**SCARB2 Scavenger receptor class B member 2 in Macaca fascicularis [A0A2K5X396]**

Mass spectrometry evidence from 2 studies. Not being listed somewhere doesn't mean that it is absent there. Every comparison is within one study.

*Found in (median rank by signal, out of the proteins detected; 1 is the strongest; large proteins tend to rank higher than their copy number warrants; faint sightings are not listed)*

- spinal cord: #1600 of 5200 (1 study)
- cerebral cortex: #2100 of 5300 (1 study)

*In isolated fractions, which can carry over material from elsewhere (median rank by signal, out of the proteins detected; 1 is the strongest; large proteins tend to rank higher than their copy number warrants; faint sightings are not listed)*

- cerebral cortex, synaptosomes: #950 of 7900 (1 study)